Arabidopsis thaliana Glycine-rich protein (At4g32920)

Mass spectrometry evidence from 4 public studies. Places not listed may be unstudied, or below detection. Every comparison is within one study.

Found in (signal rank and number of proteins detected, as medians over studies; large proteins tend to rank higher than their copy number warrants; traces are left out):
embryo  #1000 of 1900 (1 study)
seed  #2200 of 7800 (1 study)
dry seed  #1900 of 2800 (1 study)

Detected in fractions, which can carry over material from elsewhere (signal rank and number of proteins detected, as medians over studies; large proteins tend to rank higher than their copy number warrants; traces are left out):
seed, polysomes  #1400 of 6400 (1 study)

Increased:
Cvi-0 vs Col-0, imbibed seeds, polysomal fraction — seeds of Arabidopsis thaliana accession Cvi-0 vs seeds of Arabidopsis thaliana accession Col-0 — 2.2x (n=3)